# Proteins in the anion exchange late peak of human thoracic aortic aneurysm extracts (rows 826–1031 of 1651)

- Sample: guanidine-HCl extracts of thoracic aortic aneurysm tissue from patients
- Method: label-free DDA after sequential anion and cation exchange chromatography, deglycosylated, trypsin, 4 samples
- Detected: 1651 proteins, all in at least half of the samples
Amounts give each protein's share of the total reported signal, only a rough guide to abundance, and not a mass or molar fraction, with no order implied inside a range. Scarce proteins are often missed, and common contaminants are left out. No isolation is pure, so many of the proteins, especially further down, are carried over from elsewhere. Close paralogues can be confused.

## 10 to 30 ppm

| gene | protein id | protein | known location |
| --- | --- | --- | --- |
| AARS1 | P49588 | Alanine--tRNA ligase, cytoplasmic | cytoplasm and nucleus |
| ABHD14B | Q96IU4 | Putative protein-lysine deacylase ABHD14B | cytoplasm and nucleus |
| ACADVL | P49748 | Very long-chain specific acyl-CoA dehydrogenase, mitochondrial | mitochondrion |
| ACAT1 | P24752 | Acetyl-CoA acetyltransferase, mitochondrial | mitochondrion |
| ADD1 | P35611 | Alpha-adducin | cytoplasm and cytoskeleton |
| ADGRE5 | P48960 | Adhesion G protein-coupled receptor E5 | cell membrane and secreted |
| ADSS1 | Q8N142 | Adenylosuccinate synthetase isozyme 1 | cytoplasm |
| AHCYL1 | O43865 | S-adenosylhomocysteine hydrolase-like protein 1 | endoplasmic reticulum and cytoplasm |
| AHSG | P02765 | Alpha-2-HS-glycoprotein | secreted |
| AK1 | P00568 | Adenylate kinase isoenzyme 1 | cytoplasm |
| AKR1C2 | P52895 | Aldo-keto reductase family 1 member C2 | cytoplasm and cytosol |
| AMOTL1 | Q8IY63 | Angiomotin-like protein 1 | cell junction and tight junction |
| AP2M1 | Q96CW1 | AP-2 complex subunit mu | cell membrane and membrane |
| APEX1 | P27695 | DNA repair nuclease/redox regulator APEX1 | nucleus and nucleolus |
| API5 | Q9BZZ5 | Apoptosis inhibitor 5 | nucleus and cytoplasm |
| APPL1 | Q9UKG1 | DCC-interacting protein 13-alpha | early endosome membrane and nucleus |
| ARG1 | P05089 | Arginase-1 | cytoplasm and cytoplasmic granule |
| ARL8A/ARL8B | Q96BM9 | ADP-ribosylation factor-like protein 8A | late endosome membrane and lysosome |
| ARPC5 | O15511 | Actin-related protein 2/3 complex subunit 5 | cytoplasm and cytoskeleton |
| ASPH | Q12797 | Aspartyl/asparaginyl beta-hydroxylase | endoplasmic reticulum and sarcoplasmic reticulum membrane |
| ASS1 | P00966 | Argininosuccinate synthase | cytoplasm and cytosol |
| ATP5MG | O75964 | ATP synthase F(0) complex subunit g, mitochondrial | mitochondrion |
| ATP5PO | P48047 | ATP synthase peripheral stalk subunit OSCP, mitochondrial | mitochondrion |
| BIN1 | O00499 | Myc box-dependent-interacting protein 1 | nucleus and cytoplasm |
| BPNT1 | O95861 | 3'(2'),5'-bisphosphate nucleotidase 1 |  |
| BSG | P35613 | Basigin | melanosome and cell membrane |
| C4BPB | P20851 | C4b-binding protein beta chain | secreted |
| C6 | P13671 | Complement component C6 | secreted and target cell membrane |
| CALM3/CALM2/CALM1 | P0DP25 | Calmodulin-3 | cytoplasm and cytoskeleton |
| CAMK2G | Q13555 | Calcium/calmodulin-dependent protein kinase type II subunit gamma | sarcoplasmic reticulum membrane |
| CAPNS1 | P04632 | Calpain small subunit 1 | cytoplasm and cell membrane |
| CCDC6 | Q16204 | Coiled-coil domain-containing protein 6 | cytoplasm and cytoskeleton |
| CD59 | P13987 | CD59 glycoprotein | cell membrane and secreted |
| CDC37 | Q16543 | Hsp90 co-chaperone Cdc37 | cytoplasm |
| CFL2 | Q9Y281 | Cofilin-2 | nucleus and cytoplasm |
| CKAP4 | Q07065 | Cytoskeleton-associated protein 4 | endoplasmic reticulum and cell membrane |
| CNP | P09543 | 2',3'-cyclic-nucleotide 3'-phosphodiesterase | membrane and melanosome |
| COL1A1 | P02452 | Collagen alpha-1(I) chain | secreted and extracellular space |
| COL1A2 | P08123 | Collagen alpha-2(I) chain | secreted and extracellular space |
| COL8A2 | P25067 | Collagen alpha-2(VIII) chain | secreted and extracellular space |
| CSTB | P04080 | Cystatin-B | cytoplasm and nucleus |
| CTNNB1 | P35222 | Catenin beta-1 | cytoplasm and nucleus |
| CTPS1 | P17812 | CTP synthase 1 | cytoplasm and cytosol |
| CYB5B | O43169 | Cytochrome b5 type B | mitochondrion |
| CZIB | Q9NWV4 | CXXC motif containing zinc binding protein |  |
| DDAH1 | O94760 | N(G),N(G)-dimethylarginine dimethylaminohydrolase 1 |  |
| DDOST | P39656 | Dolichyl-diphosphooligosaccharide--protein glycosyltransferase 48 kDa subunit | endoplasmic reticulum |
| DDX1 | Q92499 | ATP-dependent RNA helicase DDX1 | nucleus and cytoplasm |
| DDX19A/DDX19B | Q9NUU7 | ATP-dependent RNA helicase DDX19A | cytoplasm and nucleus |
| DIAPH2 | O60879 | Protein diaphanous homolog 2 | cytoplasm and cytosol |
| DLST | P36957 | Dihydrolipoyllysine-residue succinyltransferase component of 2-oxoglutarate dehydrogenase complex, mitochondrial | mitochondrion and nucleus |
| EEF1B2 | P24534 | Elongation factor 1-beta |  |
| EHD1 | Q9H4M9 | EH domain-containing protein 1 | recycling endosome membrane and early endosome membrane |
| EIF2S1 | P05198 | Eukaryotic translation initiation factor 2 subunit 1 | cytoplasm and stress granule |
| EIF3J | O75822 | Eukaryotic translation initiation factor 3 subunit J | cytoplasm |
| ENPP1 | P22413 | Ectonucleotide pyrophosphatase/phosphodiesterase family member 1 | cell membrane and basolateral cell membrane |
| EPB42 | P16452 | Protein 4.2 | cell membrane and cytoplasm |
| FAM114A1 | Q8IWE2 | Protein NOXP20 | cytoplasm |
| FDPS | P14324 | Farnesyl pyrophosphate synthase | cytoplasm |
| FILIP1L | Q4L180 | Filamin A-interacting protein 1-like | cytoplasm and membrane |
| FKBP4 | Q02790 | Peptidyl-prolyl cis-trans isomerase FKBP4 | cytoplasm and cytosol |
| FN3KRP | Q9HA64 | Ketosamine-3-kinase |  |
| GALM | Q96C23 | Galactose mutarotase | cytoplasm |
| GARS1 | P41250 | Glycine--tRNA ligase | cytoplasm and cell projection |
| GBE1 | Q04446 | 1,4-alpha-glucan-branching enzyme |  |
| GET3 | O43681 | ATPase GET3 | cytoplasm and endoplasmic reticulum |
| GGH | Q92820 | Gamma-glutamyl hydrolase | secreted and extracellular space |
| GMPPB | Q9Y5P6 | Mannose-1-phosphate guanylyltransferase catalytic subunit beta | cytoplasm |
| GOT2 | P00505 | Aspartate aminotransferase, mitochondrial | mitochondrion and cell membrane |
| GPX1 | P07203 | Glutathione peroxidase 1 | cytoplasm and mitochondrion |
| GPX4 | P36969 | Phospholipid hydroperoxide glutathione peroxidase GPX4 | mitochondrion and cytoplasm |
| GSTT1 | P30711 | Glutathione S-transferase theta-1 | cytoplasm |
| GYG1 | P46976 | Glycogenin-1 | cytoplasm and nucleus |
| HAAO | P46952 | 3-hydroxyanthranilate 3,4-dioxygenase | cytoplasm and cytosol |
| HNRNPM | P52272 | Heterogeneous nuclear ribonucleoprotein M | nucleus and nucleolus |
| HSP90AB2P | Q58FF8 | Putative heat shock protein HSP 90-beta 2 | cytoplasm |
| HSPD1 | P10809 | 60 kDa heat shock protein, mitochondrial | mitochondrion |
| IGFBP3 | P17936 | Insulin-like growth factor-binding protein 3 | secreted and nucleus |
| IGHV1-18 | A0A0C4DH31 | Immunoglobulin heavy variable 1-18 | secreted and cell membrane |
| IGHV1-3/IGHV1-46/IGHV1-8/… | A0A0C4DH29 | Immunoglobulin heavy variable 1-3 | secreted and cell membrane |
| IGHV5-51 | A0A0C4DH38 | Immunoglobulin heavy variable 5-51 | secreted and cell membrane |
| IGKV1D-39/IGKV1-39 | P04432 | Immunoglobulin kappa variable 1D-39 | secreted and cell membrane |
| IGLV1-47/IGLV1-44 | P01700 | Immunoglobulin lambda variable 1-47 | secreted and cell membrane |
| IMPA1 | P29218 | Inositol monophosphatase 1 | cytoplasm |
| IRAG1 | Q9Y6F6 | Inositol 1,4,5-triphosphate receptor associated 1 | cytoplasm and perinuclear region |
| ISYNA1 | Q9NPH2 | Inositol-3-phosphate synthase 1 | cytoplasm |
| ITGBL1 | O95965 | Integrin beta-like protein 1 | secreted |
| ITIH3 | Q06033 | Inter-alpha-trypsin inhibitor heavy chain H3 | secreted |
| ITIH5 | Q86UX2 | Inter-alpha-trypsin inhibitor heavy chain H5 | secreted |
| ITLN1/ITLN2 | Q8WWA0 | Intelectin-1 | cell membrane and secreted |
| ITM2B | Q9Y287 | Integral membrane protein 2B | Golgi and cell membrane |
| KRT18 | P05783 | Keratin, type I cytoskeletal 18 | nucleus and cytoplasm |
| LAMA4 | Q16363 | Laminin subunit alpha-4 | secreted and extracellular space |
| LAMP1 | P11279 | Lysosome-associated membrane glycoprotein 1 | lysosome and endosome membrane |
| MACROH2A1 | O75367 | Core histone macro-H2A.1 | nucleus and chromosome |
| MAP2 | P11137 | Microtubule-associated protein 2 | cytoplasm and cytoskeleton |
| MAPRE2 | Q15555 | Microtubule-associated protein RP/EB family member 2 | cytoplasm and cytoskeleton |
| MASP1 | P48740 | Mannan-binding lectin serine protease 1 | secreted |
| MGST3 | O14880 | Glutathione S-transferase 3, mitochondrial | mitochondrion |
| MYH14 | Q7Z406 | Myosin-14 |  |
| NAGK | Q9UJ70 | N-acetyl-D-glucosamine kinase |  |
| NCAM1 | P13591 | Neural cell adhesion molecule 1 | cell membrane and secreted |
| NDUFV2 | P19404 | NADH dehydrogenase [ubiquinone] flavoprotein 2, mitochondrial | mitochondrion |
| NIT2 | Q9NQR4 | Omega-amidase NIT2 | cytoplasm |
| NOMO2/NOMO1/NOMO3 | Q5JPE7 | BOS complex subunit NOMO2 | endoplasmic reticulum |
| NONO | Q15233 | Non-POU domain-containing octamer-binding protein | nucleus and nucleolus |
| NRP1 | O14786 | Neuropilin-1 | secreted and mitochondrion |
| NXF2/NXF5 | Q9GZY0 | Nuclear RNA export factor 2 | nucleus and nucleoplasm |
| OTUB1 | Q96FW1 | Ubiquitin thioesterase OTUB1 | cytoplasm |
| PABPC1/PABPC3 | P11940 | Polyadenylate-binding protein 1 | cytoplasm and stress granule |
| PAM | P19021 | Peptidyl-glycine alpha-amidating monooxygenase | cytoplasmic vesicle and secretory vesicle membrane |
| PCMT1 | P22061 | Protein-L-isoaspartate(D-aspartate) O-methyltransferase | cytoplasm and cytosol |
| PCOLCE2 | Q9UKZ9 | Procollagen C-endopeptidase enhancer 2 | secreted |
| PGD | P52209 | 6-phosphogluconate dehydrogenase, decarboxylating | cytoplasm |
| PHB1 | P35232 | Prohibitin 1 | mitochondrion and nucleus |
| PML | P29590 | Protein PML | nucleus and nucleoplasm |
| PON1 | P27169 | Serum paraoxonase/arylesterase 1 | secreted and extracellular space |
| PPM1A | P35813 | Protein phosphatase 1A | nucleus and cytoplasm |
| PPP1R12C | Q9BZL4 | Protein phosphatase 1 regulatory subunit 12C | cytoplasm and cytoskeleton |
| PPP2CB/PPP2CA | P62714 | Serine/threonine-protein phosphatase 2A catalytic subunit beta isoform | cytoplasm and nucleus |
| PRDX3 | P30048 | Thioredoxin-dependent peroxide reductase, mitochondrial | mitochondrion and cytoplasm |
| PREP | P48147 | Prolyl endopeptidase | cytoplasm |
| PRKAR1A | P10644 | cAMP-dependent protein kinase type I-alpha regulatory subunit | cell membrane |
| PSMB1 | P20618 | Proteasome subunit beta type-1 | cytoplasm and nucleus |
| PSMB3 | P49720 | Proteasome subunit beta type-3 | cytoplasm and nucleus |
| PSMB5 | P28074 | Proteasome subunit beta type-5 | cytoplasm and nucleus |
| PSMC3 | P17980 | 26S proteasome regulatory subunit 6A | cytoplasm and nucleus |
| PSMC5 | P62195 | 26S proteasome regulatory subunit 8 | cytoplasm and nucleus |
| PSMD3 | O43242 | 26S proteasome non-ATPase regulatory subunit 3 |  |
| PTGR1 | Q14914 | Prostaglandin reductase 1 | cytoplasm |
| PTPN11 | Q06124 | Tyrosine-protein phosphatase non-receptor type 11 | cytoplasm and nucleus |
| RAB23 | Q9ULC3 | Ras-related protein Rab-23 | cell membrane and cytoplasm |
| RAP2C | Q9Y3L5 | Ras-related protein Rap-2c | cytoplasm and recycling endosome membrane |
| RBM39 | Q14498 | RNA-binding protein 39 | nucleus |
| RECQL | P46063 | ATP-dependent DNA helicase Q1 | nucleus |
| RHOC | P08134 | Rho-related GTP-binding protein RhoC | cell membrane and cleavage furrow |
| RO60 | P10155 | RNA-binding protein RO60 | cytoplasm |
| RPL14 | P50914 | Large ribosomal subunit protein eL14 | cytoplasm |
| RPL18A | Q02543 | Large ribosomal subunit protein eL20 | cytoplasm |
| RPL21 | P46778 | Large ribosomal subunit protein eL21 | cytoplasm and cytosol |
| RPL3 | P39023 | Large ribosomal subunit protein uL3 | nucleus and nucleolus |
| RPL6 | Q02878 | Large ribosomal subunit protein eL6 | cytoplasm and cytosol |
| RPN2 | P04844 | Dolichyl-diphosphooligosaccharide--protein glycosyltransferase subunit 2 | endoplasmic reticulum |
| RPS12 | P25398 | Small ribosomal subunit protein eS12 | cytoplasm and nucleus |
| RPS14 | P62263 | Small ribosomal subunit protein uS11 | cytoplasm and nucleus |
| RPS18 | P62269 | Small ribosomal subunit protein uS13 | cytoplasm |
| RPS27L | Q71UM5 | Ribosomal protein eS27-like |  |
| RTCB | Q9Y3I0 | RNA-splicing ligase RtcB homolog | nucleus and cytoplasm |
| RTN3 | O95197 | Reticulon-3 | endoplasmic reticulum and Golgi |
| RUFY1 | Q96T51 | RUN and FYVE domain-containing protein 1 | early endosome membrane |
| RUVBL1 | Q9Y265 | RuvB-like 1 | nucleus and nucleoplasm |
| S100A11 | P31949 | Protein S100-A11 | cytoplasm and nucleus |
| S100A8 | P05109 | Protein S100-A8 | secreted and cytoplasm |
| SARS1 | P49591 | Serine--tRNA ligase, cytoplasmic | cytoplasm and nucleus |
| SBSPON | Q8IVN8 | Somatomedin-B and thrombospondin type-1 domain-containing protein | secreted and extracellular space |
| SCARB2 | Q14108 | Lysosome membrane protein 2 | lysosome |
| SCUBE3 | Q8IX30 | Signal peptide, CUB and EGF-like domain-containing protein 3 | secreted and cell surface |
| SEC31A | O94979 | Protein transport protein Sec31A | cytoplasm and cytoplasmic vesicle |
| SERPINA6 | P08185 | Corticosteroid-binding globulin | secreted |
| SERPINA7 | P05543 | Thyroxine-binding globulin | secreted |
| SERPINE2 | P07093 | Glia-derived nexin | secreted and extracellular space |
| SLK | Q9H2G2 | STE20-like serine/threonine-protein kinase | cytoplasm |
| SMAD2/SMAD3 | Q15796 | Mothers against decapentaplegic homolog 2 | cytoplasm and nucleus |
| SMS | P52788 | Spermine synthase |  |
| SMTN | P53814 | Smoothelin | cytoplasm and cytoskeleton |
| SNED1 | Q8TER0 | Sushi, nidogen and EGF-like domain-containing protein 1 | secreted and extracellular space |
| SNRPA | P09012 | U1 small nuclear ribonucleoprotein A | nucleus |
| SNRPD3 | P62318 | Small nuclear ribonucleoprotein Sm D3 | cytoplasm and cytosol |
| SNX9 | Q9Y5X1 | Sorting nexin-9 | cytoplasmic vesicle membrane and cell membrane |
| SOST | Q9BQB4 | Sclerostin | secreted and extracellular space |
| SPATA7 | Q9P0W8 | Spermatogenesis-associated protein 7 | cytoplasm and cytoskeleton |
| SSR4 | P51571 | Translocon-associated protein subunit delta | endoplasmic reticulum |
| STAM | Q92783 | Signal transducing adapter molecule 1 | cytoplasm and early endosome membrane |
| STAT1 | P42224 | Signal transducer and activator of transcription 1-alpha/beta | cytoplasm and nucleus |
| SYCP1 | Q15431 | Synaptonemal complex protein 1 | nucleus and chromosome |
| TKFC | Q3LXA3 | Triokinase/FMN cyclase |  |
| TMED9 | Q9BVK6 | Transmembrane emp24 domain-containing protein 9 | endoplasmic reticulum and Golgi |
| TMEM43 | Q9BTV4 | Transmembrane protein 43 | endoplasmic reticulum and nucleus |
| TOLLIP | Q9H0E2 | Toll-interacting protein | cytoplasm and endosome |
| TPM2 | P07951 | Tropomyosin beta chain | cytoplasm and cytoskeleton |
| TRRAP | Q9Y4A5 | Transformation/transcription domain-associated protein | nucleus |
| TSN | Q15631 | Translin | cytoplasm and nucleus |
| UBA2 | Q9UBT2 | SUMO-activating enzyme subunit 2 | cytoplasm and nucleus |
| UCHL1 | P09936 | Ubiquitin carboxyl-terminal hydrolase isozyme L1 | cytoplasm and endoplasmic reticulum |
| UGDH | O60701 | UDP-glucose 6-dehydrogenase |  |
| VDAC3 | Q9Y277 | Non-selective voltage-gated ion channel VDAC3 | mitochondrion and membrane |
| VPS26A | O75436 | Vacuolar protein sorting-associated protein 26A | cytoplasm and endosome membrane |
| WARS1 | P23381 | Tryptophan--tRNA ligase, cytoplasmic | cytoplasm |
| WDR70 | Q9NW82 | WD repeat-containing protein 70 |  |

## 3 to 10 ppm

| gene | accession | name | known location |
| --- | --- | --- | --- |
| ANK1 | P16157 | Ankyrin-1 | cytoplasm and cytoskeleton |
| CDH1 | P12830 | Cadherin-1 | cell junction and adherens junction |
| CHST14 | Q8NCH0 | Carbohydrate sulfotransferase 14 | Golgi |
| CTNNA2 | P26232 | Catenin alpha-2 | cell membrane and cytoplasm |
| DYNC2H1 | Q8NCM8 | Cytoplasmic dynein 2 heavy chain 1 | cytoplasm and cytoskeleton |
| EIF4G1 | Q04637 | Eukaryotic translation initiation factor 4 gamma 1 | cytoplasm and nucleus |
| EPDR1 | Q9UM22 | Mammalian ependymin-related protein 1 | lysosome and secreted |
| FSCN1 | Q16658 | Fascin | cytoplasm and cytosol |
| GLS | O94925 | Glutaminase kidney isoform, mitochondrial | mitochondrion and cytoplasm |
| LEMD2 | Q8NC56 | LEM domain-containing protein 2 | nucleus and cytoplasm |
| LGALS3 | P17931 | Galectin-3 | cytoplasm and nucleus |
| OXCT1 | P55809 | Succinyl-CoA:3-ketoacid coenzyme A transferase 1, mitochondrial | mitochondrion |
| PITPNA | Q00169 | Phosphatidylinositol transfer protein alpha isoform | cytoplasm and nucleus |
| PLXNB1 | O43157 | Plexin-B1 | cell membrane and secreted |
| PTGIS | Q16647 | Prostacyclin synthase | endoplasmic reticulum |
| RALY | Q9UKM9 | RNA-binding protein Raly | nucleus |
| RPL17 | P18621 | Large ribosomal subunit protein uL22 | cytoplasm |